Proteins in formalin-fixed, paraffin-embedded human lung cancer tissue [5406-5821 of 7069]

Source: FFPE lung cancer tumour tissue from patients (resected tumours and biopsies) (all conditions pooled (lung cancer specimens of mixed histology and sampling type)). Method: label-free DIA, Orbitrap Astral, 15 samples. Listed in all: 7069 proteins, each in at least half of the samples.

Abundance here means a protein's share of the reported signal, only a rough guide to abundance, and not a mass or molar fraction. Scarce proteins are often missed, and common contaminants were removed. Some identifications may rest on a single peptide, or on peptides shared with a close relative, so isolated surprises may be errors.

- CLASP1 CLIP-associating protein 1  9.5 ppm
- COQ10B Coenzyme Q-binding protein COQ10 homolog B, mitochondrial  9.5 ppm
- TBC1D13 TBC1 domain family member 13  9.5 ppm
- NFATC2 Nuclear factor of activated T-cells, cytoplasmic 2  9.5 ppm
- HMG20A High mobility group protein 20A  9.5 ppm
- GOPC Golgi-associated PDZ and coiled-coil motif-containing protein  9.5 ppm
- PHKA2 Phosphorylase b kinase regulatory subunit alpha, liver isoform  9.5 ppm
- TSPAN15 Tetraspanin-15  9.5 ppm
- NUDT14 Uridine diphosphate glucose pyrophosphatase NUDT14  9.5 ppm
- LOXL2 Lysyl oxidase homolog 2  9.5 ppm
- FMO3 Flavin-containing monooxygenase 3  9.5 ppm
- RELB Transcription factor RelB  9.5 ppm
- QTRT2 Queuine tRNA-ribosyltransferase accessory subunit 2  9.4 ppm
- ENTPD5 Nucleoside diphosphate phosphatase ENTPD5  9.4 ppm
- GULP1 PTB domain-containing engulfment adapter protein 1  9.4 ppm
- COL9A1 Collagen alpha-1(IX) chain  9.4 ppm
- CCDC88A Girdin  9.4 ppm
- TMEM68 DGAT1/2-independent enzyme synthesizing storage lipids  9.4 ppm
- ACBD5 Acyl-CoA-binding domain-containing protein 5  9.4 ppm
- FAAH Fatty-acid amide hydrolase 1  9.4 ppm
- GPKOW G-patch domain and KOW motifs-containing protein  9.4 ppm
- CYP7B1 Cytochrome P450 7B1  9.4 ppm
- ATP6AP2 Renin receptor  9.4 ppm
- LLGL2 LLGL scribble cell polarity complex component 2  9.4 ppm
- TFB1M Dimethyladenosine transferase 1, mitochondrial  9.4 ppm
- PLCD3 1-phosphatidylinositol 4,5-bisphosphate phosphodiesterase delta-3  9.4 ppm
- RIC8A Chaperone Ric-8A  9.4 ppm
- PARVB Beta-parvin  9.4 ppm
- SPI1 Transcription factor PU.1  9.4 ppm
- AVL9 Late secretory pathway protein AVL9 homolog  9.4 ppm
- GAB1 GRB2-associated-binding protein 1  9.3 ppm
- GET4 Golgi to ER traffic protein 4 homolog  9.3 ppm
- CPQ Carboxypeptidase Q  9.3 ppm
- PEX13 Peroxisomal membrane protein PEX13  9.3 ppm
- APBA1 Amyloid-beta A4 precursor protein-binding family A member 1  9.3 ppm
- CLPX ATP-dependent clpX-like chaperone, mitochondrial  9.3 ppm
- ATP2C1 Calcium-transporting ATPase type 2C member 1  9.3 ppm
- PAPOLA Poly(A) polymerase alpha  9.3 ppm
- EBNA1BP2 Probable rRNA-processing protein EBP2  9.3 ppm
- COX15 Heme A synthase COX15  9.3 ppm
- KIF3A Kinesin-like protein KIF3A  9.3 ppm
- RRP7A Ribosomal RNA-processing protein 7 homolog A  9.3 ppm
- TAF9 Transcription initiation factor TFIID subunit 9  9.3 ppm
- RSF1 Remodeling and spacing factor 1  9.3 ppm
- OAF Out at first protein homolog  9.3 ppm
- DAB2IP Disabled homolog 2-interacting protein  9.3 ppm
- TNFAIP2 Tumor necrosis factor alpha-induced protein 2  9.3 ppm
- DPH1 2-(3-amino-3-carboxypropyl)histidine synthase subunit 1  9.3 ppm
- JUNB Transcription factor JunB  9.2 ppm
- NLRX1 NLR family member X1  9.2 ppm
- WDR26 WD repeat-containing protein 26  9.2 ppm
- KIF1B Kinesin-like protein KIF1B  9.2 ppm
- RPRD2 Regulation of nuclear pre-mRNA domain-containing protein 2  9.2 ppm
- CEBPB CCAAT/enhancer-binding protein beta  9.2 ppm
- CDH5 Cadherin-5  9.2 ppm
- PCNT Pericentrin  9.2 ppm
- RBBP5 Retinoblastoma-binding protein 5  9.2 ppm
- KSR1 Kinase suppressor of Ras 1  9.2 ppm
- LYRM7 Complex III assembly factor LYRM7  9.2 ppm
- ARID2 AT-rich interactive domain-containing protein 2  9.2 ppm
- SYNM Synemin  9.2 ppm
- OSBPL10 Oxysterol-binding protein-related protein 10  9.2 ppm
- DLGAP4 Disks large-associated protein 4  9.2 ppm
- MBD3 Methyl-CpG-binding domain protein 3  9.2 ppm
- CCDC88C Protein Daple  9.1 ppm
- REPS2 RalBP1-associated Eps domain-containing protein 2  9.1 ppm
- ZNF593 Zinc finger protein 593  9.1 ppm
- RNF149 E3 ubiquitin-protein ligase RNF149  9.1 ppm
- PIP5K1C Phosphatidylinositol 4-phosphate 5-kinase type-1 gamma  9.1 ppm
- RAB6B Ras-related protein Rab-6B  9.1 ppm
- PROC Vitamin K-dependent protein C  9.1 ppm
- IFT43 Intraflagellar transport protein 43 homolog  9.1 ppm
- SCGB3A2 Secretoglobin family 3A member 2  9.1 ppm
- USF2 Upstream stimulatory factor 2  9.1 ppm
- REL Proto-oncogene c-Rel  9.1 ppm
- SOS2 Son of sevenless homolog 2  9.1 ppm
- ROR2 Tyrosine-protein kinase transmembrane receptor ROR2  9 ppm
- IGF2BP3 Insulin-like growth factor 2 mRNA-binding protein 3  9 ppm
- NHLRC3 NHL repeat-containing protein 3  9 ppm
- FAM120C Constitutive coactivator of PPAR-gamma-like protein 2  9 ppm
- BUD31 Protein BUD31 homolog  9 ppm
- DIS3 Exosome complex exonuclease RRP44  9 ppm
- EXD2 Exonuclease 3'-5' domain-containing protein 2  9 ppm
- MAP7 Ensconsin  9 ppm
- TCP11L1 T-complex protein 11-like protein 1  9 ppm
- PAF1 RNA polymerase II-associated factor 1 homolog  9 ppm
- SIRPA Tyrosine-protein phosphatase non-receptor type substrate 1  9 ppm
- HSCB Iron-sulfur cluster co-chaperone protein HscB  9 ppm
- MRAS Ras-related protein M-Ras  8.9 ppm
- STEAP4 Metalloreductase STEAP4  8.9 ppm
- MRPS11 Small ribosomal subunit protein uS11m  8.9 ppm
- MRPL20 Large ribosomal subunit protein bL20m  8.9 ppm
- CCNH Cyclin-H  8.9 ppm
- DHRSX Polyprenol dehydrogenase  8.9 ppm
- USP32 Ubiquitin carboxyl-terminal hydrolase 32  8.9 ppm
- TAF6 Transcription initiation factor TFIID subunit 6  8.9 ppm
- SCYL2 SCY1-like protein 2  8.9 ppm
- UXT Protein UXT  8.9 ppm
- MED15 Mediator of RNA polymerase II transcription subunit 15  8.8 ppm
- ASNS Asparagine synthetase [glutamine-hydrolyzing]  8.8 ppm
- ELOVL1 Very long chain fatty acid elongase 1  8.8 ppm
- SZT2 KICSTOR complex protein SZT2  8.8 ppm
- PRKD2 Serine/threonine-protein kinase D2  8.8 ppm
- ITSN2 Intersectin-2  8.8 ppm
- CPNE8 Copine-8  8.8 ppm
- SYTL4 Synaptotagmin-like protein 4  8.8 ppm
- GGA3 ADP-ribosylation factor-binding protein GGA3  8.8 ppm
- SLC4A1AP Kanadaptin  8.8 ppm
- IMP3 U3 small nucleolar ribonucleoprotein protein IMP3  8.8 ppm
- BMP5 Bone morphogenetic protein 5  8.8 ppm
- SPECC1L Cytospin-A  8.8 ppm
- C11orf96 Uncharacterized protein C11orf96  8.8 ppm
- ATM Serine-protein kinase ATM  8.8 ppm
- SPART Spartin  8.8 ppm
- SLCO2B1 Solute carrier organic anion transporter family member 2B1  8.8 ppm
- PPP1R8 Nuclear inhibitor of protein phosphatase 1  8.8 ppm
- CLMN Calmin  8.7 ppm
- SGCE Epsilon-sarcoglycan  8.7 ppm
- LPIN1 Phosphatidate phosphatase LPIN1  8.7 ppm
- RRM1 Ribonucleoside-diphosphate reductase large subunit  8.7 ppm
- NFKB2 Nuclear factor NF-kappa-B p100 subunit  8.7 ppm
- ABHD6 Monoacylglycerol lipase ABHD6  8.7 ppm
- CNKSR1 Connector enhancer of kinase suppressor of ras 1  8.7 ppm
- ABCC4 ATP-binding cassette sub-family C member 4  8.7 ppm
- ZFP91 E3 ubiquitin-protein ligase ZFP91  8.7 ppm
- LLPH Protein LLP homolog  8.7 ppm
- ANKZF1 tRNA endonuclease ANKZF1  8.7 ppm
- LGI4 Leucine-rich repeat LGI family member 4  8.7 ppm
- C19orf12 Protein C19orf12  8.7 ppm
- CUX1 cut like homeobox 1  8.7 ppm
- ARMCX3 Armadillo repeat-containing X-linked protein 3  8.7 ppm
- ALG13 UDP-N-acetylglucosamine transferase subunit ALG13  8.7 ppm
- RCL1 RNA 3'-terminal phosphate cyclase-like protein  8.7 ppm
- MFAP1 Microfibrillar-associated protein 1  8.6 ppm
- AMDHD2 N-acetylglucosamine-6-phosphate deacetylase  8.6 ppm
- PRXL2B Prostamide/prostaglandin F synthase  8.6 ppm
- TRIM3 Tripartite motif-containing protein 3  8.6 ppm
- AKAP8 A-kinase anchor protein 8  8.6 ppm
- PLCB4 1-phosphatidylinositol 4,5-bisphosphate phosphodiesterase beta-4  8.6 ppm
- DNAJB12 DnaJ homolog subfamily B member 12  8.6 ppm
- HVCN1 Voltage-gated hydrogen channel 1  8.6 ppm
- POLR2C DNA-directed RNA polymerase II subunit RPB3  8.6 ppm
- EXOSC10 Exosome complex component 10  8.6 ppm
- RNASE6 Ribonuclease K6  8.6 ppm
- CLPTM1L Lipid scramblase CLPTM1L  8.6 ppm
- POP7 Ribonuclease P protein subunit p20  8.6 ppm
- FASTKD5 FAST kinase domain-containing protein 5, mitochondrial  8.5 ppm
- NIPBL Nipped-B-like protein  8.5 ppm
- RAB20 Ras-related protein Rab-20  8.5 ppm
- KLC2 Kinesin light chain 2  8.5 ppm
- NT5DC3 5'-nucleotidase domain-containing protein 3  8.5 ppm
- ITGA4 Integrin alpha-4  8.5 ppm
- DENND3 DENN domain-containing protein 3  8.5 ppm
- PZP Pregnancy zone protein  8.5 ppm
- LRCH3 DISP complex protein LRCH3  8.5 ppm
- ACOT11 Acyl-coenzyme A thioesterase 11  8.5 ppm
- SSU72 RNA polymerase II subunit A C-terminal domain phosphatase SSU72  8.5 ppm
- AIF1L Allograft inflammatory factor 1-like  8.5 ppm
- ALG6 Dolichyl pyrophosphate Man9GlcNAc2 alpha-1,3-glucosyltransferase  8.5 ppm
- ITPKB Inositol-trisphosphate 3-kinase B  8.5 ppm
- RB1 Retinoblastoma-associated protein  8.5 ppm
- ABCB7 Iron-sulfur clusters transporter ABCB7, mitochondrial  8.5 ppm
- TEX2 Testis-expressed protein 2  8.5 ppm
- BBX HMG box transcription factor BBX  8.5 ppm
- TAOK2 Serine/threonine-protein kinase TAO2  8.5 ppm
- TCF20 Transcription factor 20  8.4 ppm
- PLA2G4A Cytosolic phospholipase A2  8.4 ppm
- FOSL2 Fos-related antigen 2  8.4 ppm
- CPA4 Carboxypeptidase A4  8.4 ppm
- RBIS Ribosomal biogenesis factor  8.4 ppm
- MINK1 Misshapen-like kinase 1  8.4 ppm
- SMIM12 Small integral membrane protein 12  8.4 ppm
- NSA2 Ribosome biogenesis protein NSA2 homolog  8.4 ppm
- NEGR1 Neuronal growth regulator 1  8.4 ppm
- SP3 Transcription factor Sp3  8.4 ppm
- TBCEL Tubulin-specific chaperone cofactor E-like protein  8.4 ppm
- RAE1 mRNA export factor RAE1  8.4 ppm
- CLPTM1 Putative lipid scramblase CLPTM1  8.4 ppm
- GCC2 GRIP and coiled-coil domain-containing protein 2  8.4 ppm
- SPEN Msx2-interacting protein  8.4 ppm
- ZC3HAV1L Zinc finger CCCH-type antiviral protein 1-like  8.4 ppm
- PDCL3 Phosducin-like protein 3  8.4 ppm
- ZFAND6 AN1-type zinc finger protein 6  8.4 ppm
- GALK2 N-acetylgalactosamine kinase  8.4 ppm
- TBC1D23 TBC1 domain family member 23  8.4 ppm
- RTN1 Reticulon-1  8.4 ppm
- WAPL Wings apart-like protein homolog  8.3 ppm
- BCAS1 Breast carcinoma-amplified sequence 1  8.3 ppm
- RALGAPA2 Ral GTPase-activating protein subunit alpha-2  8.3 ppm
- PNPLA8 Calcium-independent phospholipase A2-gamma  8.3 ppm
- CYTH2 Cytohesin-2  8.3 ppm
- DNAAF10 Dynein axonemal assembly factor 10  8.3 ppm
- TFE3 Transcription factor E3  8.3 ppm
- MARCO Macrophage receptor MARCO  8.3 ppm
- TGFBRAP1 Transforming growth factor-beta receptor-associated protein 1  8.3 ppm
- ZC3H11A Zinc finger CCCH domain-containing protein 11A  8.3 ppm
- ANAPC7 Anaphase-promoting complex subunit 7  8.3 ppm
- PRPF18 Pre-mRNA-splicing factor 18  8.3 ppm
- MRPS10 Small ribosomal subunit protein uS10m  8.3 ppm
- SPATS2 Spermatogenesis-associated serine-rich protein 2  8.3 ppm
- EOGT EGF domain-specific O-linked N-acetylglucosamine transferase  8.3 ppm
- ASAP1 Arf-GAP with SH3 domain, ANK repeat and PH domain-containing protein 1  8.3 ppm
- ZMYND8 MYND-type zinc finger-containing chromatin reader ZMYND8  8.3 ppm
- HAPLN3 Hyaluronan and proteoglycan link protein 3  8.3 ppm
- WDFY4 WD repeat- and FYVE domain-containing protein 4  8.3 ppm
- ADAMTSL4 ADAMTS-like protein 4  8.2 ppm
- PPM1H Protein phosphatase 1H  8.2 ppm
- FAM98A Protein FAM98A  8.2 ppm
- RASA2 Ras GTPase-activating protein 2  8.2 ppm
- SEC22A Vesicle-trafficking protein SEC22a  8.2 ppm
- DTNB Dystrobrevin beta  8.2 ppm
- USP48 Ubiquitin carboxyl-terminal hydrolase 48  8.2 ppm
- HLTF Helicase-like transcription factor  8.2 ppm
- PRMT3 Protein arginine N-methyltransferase 3  8.2 ppm
- DRAP1 Dr1-associated corepressor  8.2 ppm
- UBE2O (E3-independent) E2 ubiquitin-conjugating enzyme  8.2 ppm
- VPS72 Vacuolar protein sorting-associated protein 72 homolog  8.2 ppm
- RPS6KB1 Ribosomal protein S6 kinase beta-1  8.2 ppm
- PATJ InaD-like protein  8.2 ppm
- COL26A1 Collagen alpha-1(XXVI) chain  8.2 ppm
- ALG1 Chitobiosyldiphosphodolichol beta-mannosyltransferase  8.2 ppm
- BORCS6 BLOC-1-related complex subunit 6  8.2 ppm
- CHCHD4 Mitochondrial intermembrane space import and assembly protein 40  8.1 ppm
- GLTP Glycolipid transfer protein  8.1 ppm
- RBM28 RNA-binding protein 28  8.1 ppm
- PKP2 Plakophilin-2  8.1 ppm
- NOSTRIN Nostrin  8.1 ppm
- C9orf40 Uncharacterized protein C9orf40  8.1 ppm
- IGLV1-40 Immunoglobulin lambda variable 1-40  8.1 ppm
- DENND2D DENN domain-containing protein 2D  8.1 ppm
- TGFBR2 TGF-beta receptor type-2  8.1 ppm
- TBC1D24 TBC1 domain family member 24  8.1 ppm
- LRRK2 Leucine-rich repeat serine/threonine-protein kinase 2  8.1 ppm
- CRTC2 CREB-regulated transcription coactivator 2  8.1 ppm
- C9orf72 Guanine nucleotide exchange factor C9orf72  8.1 ppm
- MASP1 Mannan-binding lectin serine protease 1  8.1 ppm
- PRCC Proline-rich protein PRCC  8 ppm
- SPRYD3 SPRY domain-containing protein 3  8 ppm
- PROSER2 Proline and serine-rich protein 2  8 ppm
- IFT27 Intraflagellar transport protein 27 homolog  8 ppm
- YME1L1 ATP-dependent zinc metalloprotease YME1L1  8 ppm
- ZNF24 Zinc finger protein 24  8 ppm
- RASSF5 Ras association domain-containing protein 5  8 ppm
- EIF1AD Probable RNA-binding protein EIF1AD  8 ppm
- ANKRD10 Ankyrin repeat domain-containing protein 10  8 ppm
- COX18 Cytochrome c oxidase assembly protein COX18, mitochondrial  8 ppm
- RFC4 Replication factor C subunit 4  8 ppm
- TNFAIP8L2 Tumor necrosis factor alpha-induced protein 8-like protein 2  8 ppm
- COMMD6 COMM domain-containing protein 6  8 ppm
- KIFBP KIF-binding protein  8 ppm
- SYTL2 Synaptotagmin-like protein 2  8 ppm
- RFC5 Replication factor C subunit 5  8 ppm
- BNIP2 BCL2/adenovirus E1B 19 kDa protein-interacting protein 2  8 ppm
- HRAS GTPase HRas  8 ppm
- MMP11 Stromelysin-3  8 ppm
- TMEM165 Putative divalent cation/proton antiporter TMEM165  8 ppm
- C16orf54 Transmembrane protein C16orf54  7.9 ppm
- TDP2 Tyrosyl-DNA phosphodiesterase 2  7.9 ppm
- NKIRAS2 NF-kappa-B inhibitor-interacting Ras-like protein 2  7.9 ppm
- EPS8L1 Epidermal growth factor receptor kinase substrate 8-like protein 1  7.9 ppm
- DAGLB Diacylglycerol lipase-beta  7.9 ppm
- DNMT1 DNA (cytosine-5)-methyltransferase 1  7.9 ppm
- CNPY4 Protein canopy homolog 4  7.9 ppm
- GNG7 Guanine nucleotide-binding protein G(I)/G(S)/G(O) subunit gamma-7  7.9 ppm
- PEX3 Peroxisomal biogenesis factor 3  7.9 ppm
- CHIT1 Chitotriosidase-1  7.9 ppm
- APOBEC3F DNA dC->dU-editing enzyme APOBEC-3F  7.9 ppm
- IRS2 Insulin receptor substrate 2  7.9 ppm
- MSRB2 Methionine-R-sulfoxide reductase B2, mitochondrial  7.9 ppm
- SVIP Small VCP/p97-interacting protein  7.9 ppm
- HTRA3 Serine protease HTRA3  7.9 ppm
- DNMBP Dynamin-binding protein  7.9 ppm
- PEX16 Peroxisomal membrane protein PEX16  7.9 ppm
- TTF2 Transcription termination factor 2  7.9 ppm
- TOMM22 Mitochondrial import receptor subunit TOM22 homolog  7.9 ppm
- TRIP11 Thyroid receptor-interacting protein 11  7.9 ppm
- MINDY1 Ubiquitin carboxyl-terminal hydrolase MINDY-1  7.8 ppm
- MIDEAS Mitotic deacetylase-associated SANT domain protein  7.8 ppm
- DVL2 Segment polarity protein dishevelled homolog DVL-2  7.8 ppm
- STIM2 Stromal interaction molecule 2  7.8 ppm
- PDCL Phosducin-like protein  7.8 ppm
- PHF8 Histone lysine demethylase PHF8  7.8 ppm
- AAGAB Alpha- and gamma-adaptin-binding protein p34  7.8 ppm
- IRF8 Interferon regulatory factor 8  7.8 ppm
- PRAG1 Inactive tyrosine-protein kinase PRAG1  7.8 ppm
- UPF3B Regulator of nonsense transcripts 3B  7.8 ppm
- LSR Lipolysis-stimulated lipoprotein receptor  7.8 ppm
- LPXN Leupaxin  7.8 ppm
- TRIM4 E3 ubiquitin-protein ligase TRIM4  7.8 ppm
- DHRS7B Dehydrogenase/reductase SDR family member 7B  7.8 ppm
- SPOUT1 28S rRNA (uridine-N(3))-methyltransferase  7.8 ppm
- PRKAA2 5'-AMP-activated protein kinase catalytic subunit alpha-2  7.8 ppm
- PDPK1 3-phosphoinositide-dependent protein kinase 1  7.8 ppm
- ZDHHC13 Palmitoyltransferase ZDHHC13  7.8 ppm
- LRRC15 Leucine-rich repeat-containing protein 15  7.8 ppm
- TLR3 Toll-like receptor 3  7.8 ppm
- P2RX4 P2X purinoceptor 4  7.8 ppm
- DNAJB9 DnaJ homolog subfamily B member 9  7.8 ppm
- TSEN34 tRNA-splicing endonuclease subunit Sen34  7.8 ppm
- POLR1B DNA-directed RNA polymerase I subunit RPA2  7.8 ppm
- SFXN2 Sideroflexin-2  7.8 ppm
- C5AR1 C5a anaphylatoxin chemotactic receptor 1  7.8 ppm
- ARHGAP5 Rho GTPase-activating protein 5  7.7 ppm
- SPAG6 Sperm-associated antigen 6  7.7 ppm
- STK25 Serine/threonine-protein kinase 25  7.7 ppm
- LSM14B Protein LSM14 homolog B  7.7 ppm
- NEMP1 Nuclear envelope integral membrane protein 1  7.7 ppm
- ITPRIP Inositol 1,4,5-trisphosphate receptor-interacting protein  7.7 ppm
- SMIM20 Small integral membrane protein 20  7.7 ppm
- NBAS NBAS subunit of NRZ tethering complex  7.7 ppm
- LPA Apolipoprotein(a)  7.7 ppm
- FCGR2B Low affinity immunoglobulin gamma Fc region receptor II-b  7.7 ppm
- CHRDL2 Chordin-like protein 2  7.7 ppm
- DCAF1 DDB1- and CUL4-associated factor 1  7.7 ppm
- ICAM3 Intercellular adhesion molecule 3  7.7 ppm
- VEGFA Vascular endothelial growth factor A, long form  7.7 ppm
- SLU7 Pre-mRNA-splicing factor SLU7  7.7 ppm
- WDR55 WD repeat-containing protein 55  7.7 ppm
- CCDC43 Coiled-coil domain-containing protein 43  7.7 ppm
- MTUS1 Microtubule-associated tumor suppressor 1  7.7 ppm
- FAM8A1 Protein FAM8A1  7.7 ppm
- MMAA Methylmalonic aciduria type A protein, mitochondrial  7.7 ppm
- THAP12 52 kDa repressor of the inhibitor of the protein kinase  7.7 ppm
- RXRA Retinoic acid receptor RXR-alpha  7.6 ppm
- MBOAT2 Membrane-bound glycerophospholipid O-acyltransferase 2  7.6 ppm
- UTP14A U3 small nucleolar RNA-associated protein 14 homolog A  7.6 ppm
- PPP4R3A Serine/threonine-protein phosphatase 4 regulatory subunit 3A  7.6 ppm
- NDUFAF7 Protein arginine methyltransferase NDUFAF7, mitochondrial  7.6 ppm
- STX17 Syntaxin-17  7.6 ppm
- NTMT1 N-terminal Xaa-Pro-Lys N-methyltransferase 1  7.6 ppm
- YEATS4 YEATS domain-containing protein 4  7.6 ppm
- LYSMD2 LysM and putative peptidoglycan-binding domain-containing protein 2  7.6 ppm
- ZFP36 mRNA decay activator protein ZFP36  7.6 ppm
- MCAT Malonyl-CoA-acyl carrier protein transacylase, mitochondrial  7.6 ppm
- SNX7 Sorting nexin-7  7.6 ppm
- ZFP36L2 mRNA decay activator protein ZFP36L2  7.6 ppm
- RETN Resistin  7.6 ppm
- MID1 E3 ubiquitin-protein ligase Midline-1  7.6 ppm
- GEMIN5 Gem-associated protein 5  7.6 ppm
- RSRC2 Arginine/serine-rich coiled-coil protein 2  7.6 ppm
- CRP C-reactive protein  7.6 ppm
- GPR108 Protein GPR108  7.6 ppm
- TLN2 Talin-2  7.6 ppm
- PRR14 Proline-rich protein 14  7.5 ppm
- SMARCA1 SWI/SNF-related matrix-associated actin-dependent regulator of chromatin subfamily A member 1  7.5 ppm
- PAK4 Serine/threonine-protein kinase PAK 4  7.5 ppm
- CRADD Death domain-containing protein CRADD  7.5 ppm
- NSMCE3 Non-structural maintenance of chromosomes element 3 homolog  7.5 ppm
- FILIP1 Filamin-A-interacting protein 1  7.5 ppm
- RSBN1 Lysine-specific demethylase 9  7.5 ppm
- SUPV3L1 ATP-dependent RNA helicase SUPV3L1, mitochondrial  7.5 ppm
- KAT8 Histone acetyltransferase KAT8  7.5 ppm
- LRSAM1 E3 ubiquitin-protein ligase LRSAM1  7.5 ppm
- CD93 Complement component C1q receptor  7.5 ppm
- IGSF8 Immunoglobulin superfamily member 8  7.5 ppm
- ZNF740 Zinc finger protein 740  7.5 ppm
- TMEM134 Transmembrane protein 134  7.5 ppm
- RCOR3 REST corepressor 3  7.5 ppm
- TBC1D10C Carabin  7.5 ppm
- NOP53 Ribosome biogenesis protein NOP53  7.5 ppm
- NBN Nibrin  7.5 ppm
- IGHV3-49 Immunoglobulin heavy variable 3-49  7.5 ppm
- ANGPTL4 Angiopoietin-related protein 4  7.4 ppm
- SYNRG Synergin gamma  7.4 ppm
- ENPEP Glutamyl aminopeptidase  7.4 ppm
- LDB1 LIM domain-binding protein 1  7.4 ppm
- PSD4 PH and SEC7 domain-containing protein 4  7.4 ppm
- BCS1L Mitochondrial chaperone BCS1  7.4 ppm
- IL17REL Interleukin-17 receptor E-like protein  7.4 ppm
- GID8 Glucose-induced degradation protein 8 homolog  7.4 ppm
- RIPOR1 Rho family-interacting cell polarization regulator 1  7.4 ppm
- TERF2 Telomeric repeat-binding factor 2  7.4 ppm
- ZMYM3 Zinc finger MYM-type protein 3  7.4 ppm
- MAD2L1 Mitotic spindle assembly checkpoint protein MAD2A  7.4 ppm
- ANKRD13A Ankyrin repeat domain-containing protein 13A  7.4 ppm
- FASTKD2 FAST kinase domain-containing protein 2, mitochondrial  7.4 ppm
- CIC Protein capicua homolog  7.4 ppm
- LEO1 RNA polymerase-associated protein LEO1  7.4 ppm
- PTRH1 Peptidyl-tRNA hydrolase  7.4 ppm
- N4BP1 NEDD4-binding protein 1  7.4 ppm
- GIPC3 PDZ domain-containing protein GIPC3  7.4 ppm
- ALKBH7 Alpha-ketoglutarate-dependent dioxygenase alkB homolog 7, mitochondrial  7.4 ppm
- IMPACT Protein IMPACT  7.4 ppm
- C1QTNF7 Complement C1q tumor necrosis factor-related protein 7  7.4 ppm
- ZNF830 Zinc finger protein 830  7.3 ppm
- TMPPE Transmembrane protein with metallophosphoesterase domain  7.3 ppm
- SLC1A4 Neutral amino acid transporter A  7.3 ppm
- HDDC2 5'-deoxynucleotidase HDDC2  7.3 ppm
- TERF2IP Telomeric repeat-binding factor 2-interacting protein 1  7.3 ppm
- FAM118B Protein FAM118B  7.3 ppm
- VPS51 Vacuolar protein sorting-associated protein 51 homolog  7.3 ppm
- INTS5 Integrator complex subunit 5  7.3 ppm
- STXBP6 Syntaxin-binding protein 6  7.3 ppm
- DDX50 ATP-dependent RNA helicase DDX50  7.3 ppm
- NCS1 Neuronal calcium sensor 1  7.3 ppm
- FKBP7 Peptidyl-prolyl cis-trans isomerase FKBP7  7.2 ppm
- PELP1 Proline-, glutamic acid- and leucine-rich protein 1  7.2 ppm
- RB1CC1 RB1-inducible coiled-coil protein 1  7.2 ppm
- PIK3CG Phosphatidylinositol 4,5-bisphosphate 3-kinase catalytic subunit gamma isoform  7.2 ppm
- PCDHGC3 Protocadherin gamma-C3  7.2 ppm
- RPAP3 RNA polymerase II-associated protein 3  7.2 ppm
- DYNC2H1 Cytoplasmic dynein 2 heavy chain 1  7.2 ppm
- TNIP2 TNFAIP3-interacting protein 2  7.2 ppm
- NDC1 Nucleoporin NDC1  7.2 ppm
- TMEM209 Transmembrane protein 209  7.2 ppm
- CEP44 Centrosomal protein of 44 kDa  7.2 ppm
- FHIT Bis(5'-adenosyl)-triphosphatase  7.2 ppm
- ARHGEF11 Rho guanine nucleotide exchange factor 11  7.2 ppm
- AAR2 Protein AAR2 homolog  7.2 ppm
- GTF2H1 General transcription factor IIH subunit 1  7.2 ppm
- DNAAF5 Dynein axonemal assembly factor 5  7.2 ppm
- METTL1 tRNA (guanine-N(7)-)-methyltransferase  7.1 ppm
- MLST8 Target of rapamycin complex subunit LST8  7.1 ppm
- COQ8B Atypical kinase COQ8B, mitochondrial  7.1 ppm
- RAB30 Ras-related protein Rab-30  7.1 ppm
- RAMAC RNA guanine-N7 methyltransferase activating subunit  7.1 ppm